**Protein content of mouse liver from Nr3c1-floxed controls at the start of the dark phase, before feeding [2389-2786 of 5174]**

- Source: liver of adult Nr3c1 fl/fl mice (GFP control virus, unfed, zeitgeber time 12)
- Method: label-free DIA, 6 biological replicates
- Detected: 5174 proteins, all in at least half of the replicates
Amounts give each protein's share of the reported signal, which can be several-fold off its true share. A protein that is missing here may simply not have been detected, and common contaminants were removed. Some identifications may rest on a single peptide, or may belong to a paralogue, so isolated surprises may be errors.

- Dcaf11 – DDB1- and CUL4-associated factor 11; 28 ppm
- Coa3 – Cytochrome c oxidase assembly factor 3 homolog, mitochondrial; 28 ppm
- Lclat1 – Lysocardiolipin acyltransferase 1; 28 ppm
- Top1 – DNA topoisomerase 1; 28 ppm
- Atxn2 – Ataxin-2; 28 ppm
- Raly – RNA-binding protein Raly; 28 ppm
- Pir – Pirin; 28 ppm
- Bnip1 – Vesicle transport protein SEC20; 28 ppm
- Cul4a – Cullin-4A; 28 ppm
- Rigi – Antiviral innate immune response receptor RIG-I; 28 ppm
- Vps16 – Vacuolar protein sorting-associated protein 16 homolog; 28 ppm
- Parp9 – Protein mono-ADP-ribosyltransferase PARP9; 28 ppm
- Ndufaf4 – NADH dehydrogenase [ubiquinone] 1 alpha subcomplex assembly factor 4; 28 ppm
- Sf3a1 – Splicing factor 3A subunit 1; 28 ppm
- Dpm3 – Dolichol-phosphate mannosyltransferase subunit 3; 28 ppm
- Phkb – Phosphorylase b kinase regulatory subunit beta; 28 ppm
- Mtmr12 – Myotubularin-related protein 12; 28 ppm
- Ythdf3 – YTH domain-containing family protein 3; 28 ppm
- Mtfr1l – Mitochondrial fission regulator 1-like; 28 ppm
- Rbm8a – RNA-binding protein 8A; 28 ppm
- Cyp39a1 – 24-hydroxycholesterol 7-alpha-hydroxylase; 28 ppm
- Dtd2 – D-aminoacyl-tRNA deacylase 2; 28 ppm
- Nif3l1 – NIF3-like protein 1; 28 ppm
- Afdn – Afadin; 28 ppm
- Serpinh1 – Serpin H1; 28 ppm
- Iscu – Iron-sulfur cluster assembly enzyme ISCU; 28 ppm
- Mrpl16 – Large ribosomal subunit protein uL16m; 28 ppm
- Cstf2 – Cleavage stimulation factor subunit 2; 28 ppm
- Hmgb2 – High mobility group protein B2; 28 ppm
- Chmp3 – Charged multivesicular body protein 3; 28 ppm
- Psmf1 – Proteasome inhibitor PI31 subunit; 28 ppm
- Pafah2 – Platelet-activating factor acetylhydrolase 2, cytoplasmic; 28 ppm
- Arid4a – AT-rich interactive domain-containing protein 4A; 28 ppm
- Gatd1 – Glutamine amidotransferase-like class 1 domain-containing protein 1; 28 ppm
- Npepps – Puromycin-sensitive aminopeptidase; 28 ppm
- Gmpr2 – GMP reductase 2; 28 ppm
- Nhp2 – H/ACA ribonucleoprotein complex subunit 2; 27 ppm
- Mrpl14 – Large ribosomal subunit protein uL14m; 27 ppm
- Ostf1 – Osteoclast-stimulating factor 1; 27 ppm
- Gpld1 – Phosphatidylinositol-glycan-specific phospholipase D; 27 ppm
- Retreg3 – Reticulophagy regulator 3; 27 ppm
- Cmah – Cytidine monophosphate-N-acetylneuraminic acid hydroxylase; 27 ppm
- Nsun2 – RNA cytosine C(5)-methyltransferase NSUN2; 27 ppm
- Vps25 – Vacuolar protein-sorting-associated protein 25; 27 ppm
- Man2c1 – Alpha-mannosidase 2C1; 27 ppm
- Cab39 – Calcium-binding protein 39; 27 ppm
- Marcks – Myristoylated alanine-rich C-kinase substrate; 27 ppm
- Prpf40a – Pre-mRNA-processing factor 40 homolog A; 27 ppm
- Stat3 – Signal transducer and activator of transcription 3; 27 ppm
- Mrps17 – Small ribosomal subunit protein uS17m; 27 ppm
- Thoc3 – THO complex subunit 3; 27 ppm
- Amot – Angiomotin; 27 ppm
- Snrpb2 – U2 small nuclear ribonucleoprotein B''; 27 ppm
- Eif2b4 – Translation initiation factor eIF2B subunit delta; 27 ppm
- Abhd3 – Phospholipase ABHD3; 27 ppm
- Nmi – N-myc-interactor; 27 ppm
- Mipep – Mitochondrial intermediate peptidase; 27 ppm
- Dcps – m7GpppX diphosphatase; 27 ppm
- Lama4 – Laminin subunit alpha-4; 27 ppm
- Tns2 – Tensin-2; 27 ppm
- Gns – N-acetylglucosamine-6-sulfatase; 27 ppm
- Mrps6 – Small ribosomal subunit protein bS6m; 27 ppm
- Mrps10 – Small ribosomal subunit protein uS10m; 27 ppm
- Mrps30 – Large ribosomal subunit protein mL65; 27 ppm
- Csk – Tyrosine-protein kinase CSK; 27 ppm
- Snx12 – Sorting nexin-12; 27 ppm
- Prxl2b – Prostamide/prostaglandin F synthase; 27 ppm
- Nckipsd – NCK-interacting protein with SH3 domain; 27 ppm
- Ndufaf2 – NADH dehydrogenase [ubiquinone] 1 alpha subcomplex assembly factor 2; 27 ppm
- Eef1e1 – Eukaryotic translation elongation factor 1 epsilon-1; 27 ppm
- Ppil1 – Peptidyl-prolyl cis-trans isomerase-like 1; 27 ppm
- Itgb3 – Integrin beta-3; 27 ppm
- Dcun1d1 – DCN1-like protein 1; 27 ppm
- Surf1 – Surfeit locus protein 1; 27 ppm
- Nln – Neurolysin, mitochondrial; 27 ppm
- Mocos – Molybdenum cofactor sulfurase; 27 ppm
- Sel1l – Protein sel-1 homolog 1; 27 ppm
- Znf746 – Zinc finger protein 746; 27 ppm, seen in 4 of 6
- Lsm8 – U6 snRNA-associated Sm-like protein LSm8; 27 ppm
- Vamp4 – Vesicle-associated membrane protein 4; 27 ppm
- Farp1 – FERM, ARHGEF and pleckstrin domain-containing protein 1; 27 ppm
- Sf3a3 – Splicing factor 3A subunit 3; 27 ppm
- Ube2l6 – Ubiquitin/ISG15-conjugating enzyme E2 L6; 27 ppm
- Dpm1 – Dolichol-phosphate mannosyltransferase subunit 1; 27 ppm
- Flot2 – Flotillin-2; 27 ppm
- Trabd – TraB domain-containing protein; 27 ppm
- Mthfs – 5-formyltetrahydrofolate cyclo-ligase; 27 ppm
- Ap3s1 – AP-3 complex subunit sigma-1; 27 ppm
- Snx4 – Sorting nexin-4; 27 ppm
- Lsm12 – Protein LSM12; 27 ppm
- Chkb – Choline/ethanolamine kinase; 27 ppm
- Tapbpl – Tapasin-related protein; 27 ppm
- Mrpl54 – Large ribosomal subunit protein mL54; 26 ppm
- Yes1 – Tyrosine-protein kinase Yes; 26 ppm
- Snrpf – Small nuclear ribonucleoprotein F; 26 ppm
- Lsm3 – U6 snRNA-associated Sm-like protein LSm3; 26 ppm
- Impdh2 – Inosine-5'-monophosphate dehydrogenase 2; 26 ppm
- Aup1 – Lipid droplet-regulating VLDL assembly factor AUP1; 26 ppm
- Cgnl1 – Cingulin-like protein 1; 26 ppm
- Tstd3 – Thiosulfate sulfurtransferase/rhodanese-like domain-containing protein 3; 26 ppm
- Timm10 – Mitochondrial import inner membrane translocase subunit Tim10; 26 ppm
- Ube2z – Ubiquitin-conjugating enzyme E2 Z; 26 ppm
- Tjp1 – Tight junction protein 1; 26 ppm
- Plbd2 – Putative phospholipase B-like 2; 26 ppm
- Mrpl1 – Large ribosomal subunit protein uL1m; 26 ppm
- Pef1 – Peflin; 26 ppm
- Clcc1 – Chloride channel CLIC-like protein 1; 26 ppm
- Faf2 – FAS-associated factor 2; 26 ppm
- Parva – Alpha-parvin; 26 ppm
- Map1lc3b – Microtubule-associated protein 1 light chain 3 beta; 26 ppm
- Eepd1 – Endonuclease/exonuclease/phosphatase family domain-containing protein 1; 26 ppm
- Fam3c – Protein FAM3C; 26 ppm
- Ranbp6 – Ran-binding protein 6; 26 ppm
- Ubr4 – E3 ubiquitin-protein ligase UBR4; 26 ppm
- Rdh10 – Retinol dehydrogenase 10; 26 ppm
- Aip – AH receptor-interacting protein; 26 ppm
- Ccdc51 – Mitochondrial potassium channel; 26 ppm
- Stau1 – Double-stranded RNA-binding protein Staufen homolog 1; 26 ppm
- Aspscr1 – Tether containing UBX domain for GLUT4; 26 ppm
- Supv3l1 – ATP-dependent RNA helicase SUPV3L1, mitochondrial; 26 ppm
- Ap3m1 – AP-3 complex subunit mu-1; 26 ppm
- Pfdn5 – Prefoldin subunit 5; 26 ppm
- Ciao1 – Probable cytosolic iron-sulfur protein assembly protein CIAO1; 26 ppm
- Pxmp4 – Peroxisomal membrane protein 4; 26 ppm
- Itga2b – Integrin alpha-IIb; 26 ppm
- Aifm2 – Ferroptosis suppressor protein 1; 26 ppm
- Rock2 – Rho-associated protein kinase 2; 26 ppm
- Lars2 – Probable leucine--tRNA ligase, mitochondrial; 26 ppm
- Ppt2 – Lysosomal thioesterase PPT2; 26 ppm
- Nfatc1 – Nuclear factor of activated T-cells, cytoplasmic 1; 26 ppm
- Tmem167a – Protein kish-A; 26 ppm
- Eps15l1 – Epidermal growth factor receptor substrate 15-like 1; 26 ppm
- Mrpl4 – Large ribosomal subunit protein uL4m; 26 ppm
- Cd36 – Platelet glycoprotein 4; 26 ppm
- Tcea1 – Transcription elongation factor A protein 1; 26 ppm
- Mrps21 – Small ribosomal subunit protein bS21m; 26 ppm
- Bcs1l – Mitochondrial chaperone BCS1; 26 ppm
- Gale – UDP-glucose 4-epimerase; 25 ppm
- Sat2 – Thialysine N-epsilon-acetyltransferase; 25 ppm
- Uba2 – SUMO-activating enzyme subunit 2; 25 ppm
- Tsn – Translin; 25 ppm
- Rnaset2a/Rnaset2b – Ribonuclease T2-A; 25 ppm
- Ipo5 – Importin-5; 25 ppm
- Smap2 – Stromal membrane-associated protein 2; 25 ppm
- Prmt1 – Protein arginine N-methyltransferase 1; 25 ppm
- Top2a – DNA topoisomerase 2-alpha; 25 ppm
- Mrpl53 – Large ribosomal subunit protein mL53; 25 ppm
- Mrpl39 – Large ribosomal subunit protein mL39; 25 ppm
- Gpx3 – Glutathione peroxidase 3; 25 ppm
- Magoh – Protein mago nashi homolog; 25 ppm
- Acot8 – Acyl-coenzyme A thioesterase 8; 25 ppm
- Asxl2 – Putative Polycomb group protein ASXL2; 25 ppm
- Erc1 – ELKS/Rab6-interacting/CAST family member 1; 25 ppm
- Pfdn2 – Prefoldin subunit 2; 25 ppm
- Spg7 – Mitochondrial inner membrane m-AAA protease component paraplegin; 25 ppm
- Sf3b5 – Splicing factor 3B subunit 5; 25 ppm
- Rabggta – Geranylgeranyl transferase type-2 subunit alpha; 25 ppm
- Chpt1 – Cholinephosphotransferase 1; 25 ppm
- Gak – Cyclin-G-associated kinase; 25 ppm
- Lsm4 – U6 snRNA-associated Sm-like protein LSm4; 25 ppm
- Pmvk – Phosphomevalonate kinase; 25 ppm
- Fetub – Fetuin-B; 25 ppm
- Pex3 – Peroxisomal biogenesis factor 3; 25 ppm
- Metap1 – Methionine aminopeptidase 1; 25 ppm
- Idnk – Probable gluconokinase; 25 ppm
- Dpy19l1 – Protein C-mannosyl-transferase DPY19L1; 25 ppm
- Rbms1 – RNA-binding motif, single-stranded-interacting protein 1; 25 ppm
- Hspa13 – Heat shock 70 kDa protein 13; 25 ppm
- Hgsnat – Heparan-alpha-glucosaminide N-acetyltransferase; 25 ppm
- Arglu1 – Arginine and glutamate-rich protein 1; 25 ppm
- Nars2 – Asparaginyl-tRNA synthetase; 25 ppm
- Rangap1 – Ran GTPase-activating protein 1; 25 ppm
- Rbpms2 – RNA-binding protein with multiple splicing 2; 25 ppm
- Flot1 – Flotillin-1; 25 ppm
- Mrpl2 – Large ribosomal subunit protein uL2m; 25 ppm
- Tomm20 – Mitochondrial import receptor subunit TOM20 homolog; 25 ppm
- Ythdc2 – 3'-5' RNA helicase YTHDC2; 25 ppm
- Babam2 – BRISC and BRCA1-A complex member 2; 25 ppm
- Mrpl28 – Large ribosomal subunit protein bL28m; 25 ppm
- Mov10 – Putative helicase MOV-10; 25 ppm
- S100a1 – Protein S100-A1; 25 ppm
- Ube2j2 – Ubiquitin-conjugating enzyme E2 J2; 25 ppm, seen in 5 of 6
- Tpr – Nucleoprotein TPR; 25 ppm
- Pts – 6-pyruvoyl tetrahydrobiopterin synthase; 25 ppm
- Ptpmt1 – Phosphatidylglycerophosphatase and protein-tyrosine phosphatase 1; 25 ppm
- Ptgis – Prostacyclin synthase; 25 ppm
- Bckdk – Branched-chain alpha-ketoacid dehydrogenase kinase; 25 ppm
- Pxn – Paxillin; 25 ppm
- Pdlim7 – PDZ and LIM domain protein 7; 25 ppm
- Cd68 – Macrosialin; 25 ppm
- Mrps24 – Small ribosomal subunit protein uS3m; 24 ppm
- Ormdl2 – ORM1-like protein 2; 24 ppm
- Efhd2 – EF-hand domain-containing protein D2; 24 ppm
- Etnk2 – Ethanolamine kinase 2; 24 ppm
- Mpv17 – Mitochondrial inner membrane protein Mpv17; 24 ppm
- Mta2 – Metastasis-associated protein MTA2; 24 ppm
- Cpne1 – Copine-1; 24 ppm
- Chac2 – Putative glutathione-specific gamma-glutamylcyclotransferase 2; 24 ppm
- Rab4a – Ras-related protein Rab-4A; 24 ppm
- Dusp3 – Dual specificity protein phosphatase 3; 24 ppm
- Inpp5d – Phosphatidylinositol 3,4,5-trisphosphate 5-phosphatase 1; 24 ppm
- Znf326 – DBIRD complex subunit ZNF326; 24 ppm
- Fhip1b – FHF complex subunit HOOK-interacting protein 1B; 24 ppm
- Faf1 – FAS-associated factor 1; 24 ppm
- Cda – Cytidine deaminase; 24 ppm
- Casp8 – Caspase-8; 24 ppm
- Errfi1 – ERBB receptor feedback inhibitor 1; 24 ppm
- Farp2 – FERM, ARHGEF and pleckstrin domain-containing protein 2; 24 ppm
- Hgs – Hepatocyte growth factor-regulated tyrosine kinase substrate; 24 ppm
- Abcb7 – Iron-sulfur clusters transporter ABCB7, mitochondrial; 24 ppm
- Ykt6 – Synaptobrevin homolog YKT6; 24 ppm
- Nck1 – SH2/SH3 adapter protein Nck1; 24 ppm
- Guk1 – Guanylate kinase; 24 ppm
- Igkc – Immunoglobulin kappa constant; 24 ppm
- Tbc1d2b – TBC1 domain family member 2B; 24 ppm
- Chchd4 – Mitochondrial intermembrane space import and assembly protein 40; 24 ppm
- Mrpl3 – Large ribosomal subunit protein uL3m; 24 ppm
- Mrpl43 – Large ribosomal subunit protein mL43; 24 ppm
- Pfkm – ATP-dependent 6-phosphofructokinase, muscle type; 24 ppm
- Alg2 – Alpha-1,3/1,6-mannosyltransferase ALG2; 24 ppm
- Ube4b – Ubiquitin conjugation factor E4 B; 24 ppm
- Trim25 – E3 ubiquitin/ISG15 ligase TRIM25; 24 ppm
- Hnrnpul1 – Heterogeneous nuclear ribonucleoprotein U-like protein 1; 24 ppm
- Mrps7 – Small ribosomal subunit protein uS7m; 24 ppm
- Col14a1 – Collagen alpha-1(XIV) chain; 24 ppm
- Gtf2h4 – General transcription factor IIH subunit 4; 24 ppm
- Diaph1 – Protein diaphanous homolog 1; 24 ppm
- Ptdss1 – Phosphatidylserine synthase 1; 24 ppm
- Ppp3ca – Protein phosphatase 3 catalytic subunit alpha; 24 ppm
- Rufy1 – RUN and FYVE domain-containing protein 1; 24 ppm
- Mcat – Malonyl-CoA-acyl carrier protein transacylase, mitochondrial; 24 ppm
- Enpp1 – Ectonucleotide pyrophosphatase/phosphodiesterase family member 1; 24 ppm
- Shtn1 – Shootin-1; 24 ppm
- Mapre3 – Microtubule-associated protein RP/EB family member 3; 24 ppm
- Nceh1 – Neutral cholesterol ester hydrolase 1; 24 ppm
- Mrpl46 – Large ribosomal subunit protein mL46; 24 ppm
- Maged1 – Melanoma-associated antigen D1; 24 ppm
- Snap29 – Synaptosomal-associated protein 29; 24 ppm
- Plxnb2 – Plexin-B2; 24 ppm
- Scarb2 – Lysosome membrane protein 2; 24 ppm
- Hmox2 – Heme oxygenase 2; 24 ppm
- Adpgk – ADP-dependent glucokinase; 24 ppm
- Agmo – Alkylglycerol monooxygenase; 24 ppm
- Napg – Gamma-soluble NSF attachment protein; 24 ppm
- Bst2 – Bone marrow stromal antigen 2; 24 ppm
- Xpo7 – Exportin-7; 24 ppm
- Amfr – E3 ubiquitin-protein ligase AMFR; 24 ppm
- Larp4 – La-related protein 4; 24 ppm
- Psme3 – Proteasome activator complex subunit 3; 24 ppm
- Ngp – Neutrophilic granule protein; 24 ppm
- Siae – Sialate O-acetylesterase; 24 ppm
- Spag9 – C-Jun-amino-terminal kinase-interacting protein 4; 23 ppm
- Alyref – THO complex subunit 4; 23 ppm
- Mrpl19 – Large ribosomal subunit protein bL19m; 23 ppm
- Acox3 – Peroxisomal acyl-coenzyme A oxidase 3; 23 ppm
- Apoc4 – Apolipoprotein C-IV; 23 ppm
- Ankfy1 – Rabankyrin-5; 23 ppm
- Nmral1 – NmrA-like family domain-containing protein 1; 23 ppm
- Ada – Adenosine deaminase; 23 ppm
- Bag6 – Large proline-rich protein BAG6; 23 ppm
- Ptges2 – Prostaglandin E synthase 2; 23 ppm
- Abcd2 – ATP-binding cassette sub-family D member 2; 23 ppm, seen in 5 of 6
- Dync1li1 – Cytoplasmic dynein 1 light intermediate chain 1; 23 ppm
- Lrrfip1 – Leucine-rich repeat flightless-interacting protein 1; 23 ppm
- Nr3c2 – Mineralocorticoid receptor; 23 ppm
- Tbc1d15 – TBC1 domain family member 15; 23 ppm
- Babam1 – BRISC and BRCA1-A complex member 1; 23 ppm
- Snap23 – Synaptosomal-associated protein 23; 23 ppm
- Pttg1ip – Pituitary tumor-transforming gene 1 protein-interacting protein; 23 ppm, seen in 5 of 6
- Ugt3a1 – UDP-glucuronosyltransferase 3A1; 23 ppm
- Wfs1 – Wolframin; 23 ppm
- Septin11 – Septin-11; 23 ppm
- Cyp4b1 – Cytochrome P450 4B1; 23 ppm
- Smu1 – WD40 repeat-containing protein SMU1; 23 ppm
- Clec4g – C-type lectin domain family 4 member G; 23 ppm
- Pld3 – 5'-3' exonuclease PLD3; 23 ppm
- Ank2 – Ankyrin-2; 23 ppm
- Sf3a2 – Splicing factor 3A subunit 2; 23 ppm
- Iba57 – Iron-sulfur cluster assembly factor IBA57, mitochondrial; 23 ppm
- Sco2 – Protein SCO2 homolog, mitochondrial; 23 ppm
- Phf5a – PHD finger-like domain-containing protein 5A; 23 ppm
- Paip1 – Polyadenylate-binding protein-interacting protein 1; 23 ppm
- Exosc8 – Exosome complex component RRP43; 23 ppm
- Vps36 – Vacuolar protein-sorting-associated protein 36; 23 ppm
- Grb2 – Growth factor receptor-bound protein 2; 23 ppm
- Ddx19a – ATP-dependent RNA helicase DDX19A; 23 ppm
- Gabarapl1 – Gamma-aminobutyric acid receptor-associated protein-like 1; 23 ppm
- Srsf4 – Serine/arginine-rich splicing factor 4; 23 ppm
- Mbnl2 – Muscleblind-like protein 2; 23 ppm
- Hpn – Serine protease hepsin; 23 ppm
- Esrp2 – Epithelial splicing regulatory protein 2; 23 ppm
- Ddx21 – Nucleolar RNA helicase 2; 23 ppm
- Ehbp1 – EH domain-binding protein 1; 23 ppm
- Lamb2 – Laminin subunit beta-2; 23 ppm
- Ppp2r2a – Serine/threonine-protein phosphatase 2A 55 kDa regulatory subunit B alpha isoform; 23 ppm
- Lrpap1 – Alpha-2-macroglobulin receptor-associated protein; 23 ppm
- Timm8b – Mitochondrial import inner membrane translocase subunit Tim8 B; 23 ppm
- Vamp8 – Vesicle-associated membrane protein 8; 23 ppm
- Rad54l2 – Helicase ARIP4; 23 ppm
- Pak2 – Serine/threonine-protein kinase PAK 2; 23 ppm
- Fip1l1 – Pre-mRNA 3'-end-processing factor FIP1; 23 ppm
- Commd6 – COMM domain-containing protein 6; 23 ppm
- Setd3 – Actin-histidine N-methyltransferase; 23 ppm
- Slco2a1 – Solute carrier organic anion transporter family member 2A1; 23 ppm
- Oxnad1 – Oxidoreductase NAD-binding domain-containing protein 1; 23 ppm
- Isoc2b – Isochorismatase domain-containing protein 2B; 23 ppm
- Luc7l2 – Putative RNA-binding protein Luc7-like 2; 23 ppm
- Zfp292 – Zinc finger protein 292; 22 ppm, seen in 5 of 6
- Clptm1 – Putative lipid scramblase CLPTM1; 22 ppm
- Sbds – Ribosome maturation protein SBDS; 22 ppm
- Ddx46 – Probable ATP-dependent RNA helicase DDX46; 22 ppm
- Ncoa3 – Nuclear receptor coactivator 3; 22 ppm
- Syne2 – Nesprin-2; 22 ppm
- Pex39 – Peroxisomal biogenesis factor 39; 22 ppm
- Ighg2b – Immunoglobulin heavy constant gamma 2B; 22 ppm
- Dcakd – Dephospho-CoA kinase domain-containing protein; 22 ppm
- Psen2 – Presenilin-2; 22 ppm, seen in 5 of 6
- Nudt16 – U8 snoRNA-decapping enzyme; 22 ppm
- Slc4a1 – Band 3 anion transport protein; 22 ppm
- Zc3h6 – Zinc finger CCCH domain-containing protein 6; 22 ppm
- Palmd – Palmdelphin; 22 ppm
- Hmga1 – High mobility group protein HMG-I/HMG-Y; 22 ppm
- Dtd1 – D-aminoacyl-tRNA deacylase 1; 22 ppm
- Xpnpep3 – Xaa-Pro aminopeptidase 3; 22 ppm
- Psmg2 – Proteasome assembly chaperone 2; 22 ppm
- Vps26a – Vacuolar protein sorting-associated protein 26A; 22 ppm
- Mrpl18 – Large ribosomal subunit protein uL18m; 22 ppm
- Tm9sf4 – Transmembrane 9 superfamily member 4; 22 ppm
- Sepsecs – O-phosphoseryl-tRNA(Sec) selenium transferase; 22 ppm
- Orm1 – Alpha-1-acid glycoprotein 1; 22 ppm
- Zyx – Zyxin; 22 ppm
- Stx4 – Syntaxin-4; 22 ppm
- Rbx1 – E3 ubiquitin-protein ligase RBX1; 22 ppm
- Kctd12 – BTB/POZ domain-containing protein KCTD12; 22 ppm
- Scamp1 – Secretory carrier-associated membrane protein 1; 22 ppm
- Zbtb8os – Protein archease; 22 ppm
- Ubqln2 – Ubiquilin-2; 22 ppm
- Plpp3 – Phospholipid phosphatase 3; 22 ppm
- Snx6 – Sorting nexin-6; 22 ppm
- Apoc3 – Apolipoprotein C-III; 22 ppm
- Naa15 – N-alpha-acetyltransferase 15, NatA auxiliary subunit; 22 ppm
- Snrpc – U1 small nuclear ribonucleoprotein C; 22 ppm
- Lsm6 – U6 snRNA-associated Sm-like protein LSm6; 22 ppm
- Thtpa – Thiamine-triphosphatase; 22 ppm
- Ccdc97 – Coiled-coil domain-containing protein 97; 22 ppm, seen in 4 of 6
- Dkc1 – H/ACA ribonucleoprotein complex subunit DKC1; 22 ppm
- Stx5 – Syntaxin-5; 22 ppm
- Jchain – Immunoglobulin J chain; 22 ppm, seen in 4 of 6
- Itpr3 – Inositol 1,4,5-trisphosphate-gated calcium channel ITPR3; 22 ppm
- Casp7 – Caspase-7; 22 ppm
- Rfc1 – Replication factor C subunit 1; 22 ppm
- Acyp1 – Acylphosphatase-1; 22 ppm
- Maoa – Amine oxidase [flavin-containing] A; 22 ppm
- Apoa2 – Apolipoprotein A-II; 22 ppm
- Xrn2 – 5'-3' exoribonuclease 2; 22 ppm
- Arhgap1 – Rho GTPase-activating protein 1; 22 ppm
- Sqstm1 – Sequestosome-1; 22 ppm
- Atxn10 – Ataxin-10; 22 ppm
- Nqo1 – NAD(P)H dehydrogenase [quinone] 1; 22 ppm
- Gyg1 – Glycogenin-1; 22 ppm
- Serping1 – Plasma protease C1 inhibitor; 22 ppm
- Selenof – Selenoprotein F; 22 ppm
- Osbpl8 – Oxysterol-binding protein-related protein 8; 22 ppm
- Mrpl49 – Large ribosomal subunit protein mL49; 22 ppm
- Dusp23 – Dual specificity protein phosphatase 23; 22 ppm
- Abcb8 – Mitochondrial potassium channel ATP-binding subunit; 22 ppm
- P01631 – Ig kappa chain V-II region 26-10; 22 ppm, seen in 5 of 6
- Creld1 – Protein disulfide isomerase Creld1; 22 ppm
- Cmpk2 – UMP-CMP kinase 2, mitochondrial; 22 ppm
- Cul5 – Cullin-5; 22 ppm
- Sgk2 – Serine/threonine-protein kinase Sgk2; 22 ppm
- Ei24 – Etoposide-induced protein 2.4; 22 ppm
- Klc4 – Kinesin light chain 4; 22 ppm
- Mrpl20 – Large ribosomal subunit protein bL20m; 21 ppm
- Wasl – Actin nucleation-promoting factor WASL; 21 ppm
- Metap2 – Methionine aminopeptidase 2; 21 ppm
- Ecpas – Proteasome adapter and scaffold protein ECM29; 21 ppm
- Nagk – N-acetyl-D-glucosamine kinase; 21 ppm
- Snx27 – Sorting nexin-27; 21 ppm
- Mrpl47 – Large ribosomal subunit protein uL29m; 21 ppm
- Flii – Protein flightless-1 homolog; 21 ppm
- Cdipt – CDP-diacylglycerol--inositol 3-phosphatidyltransferase; 21 ppm
- Afg3l1 – Mitochondrial inner membrane m-AAA protease component AFG3L1; 21 ppm
- Srrm2 – Serine/arginine repetitive matrix protein 2; 21 ppm
- Pgpep1 – Pyroglutamyl-peptidase 1; 21 ppm
- Itga8 – Integrin alpha-8; 21 ppm
- Mapk1 – Mitogen-activated protein kinase 1; 21 ppm
- Rpap1 – RNA polymerase II-associated protein 1; 21 ppm
- Rab5if – GEL complex subunit OPTI; 21 ppm
- Ampd2 – AMP deaminase 2; 21 ppm
- Slc31a1 – High affinity copper uptake protein 1; 21 ppm
- Man2b2 – Epididymis-specific alpha-mannosidase; 21 ppm
- Emilin1 – EMILIN-1; 21 ppm
- Eif2ak2 – Interferon-induced, double-stranded RNA-activated protein kinase; 21 ppm
- Nubpl – Iron-sulfur cluster transfer protein NUBPL; 21 ppm
- Safb2 – Scaffold attachment factor B2; 21 ppm
- Q9CYS6 – Uncharacterized protein C2orf72 homolog; 21 ppm
- Rbks – Ribokinase; 21 ppm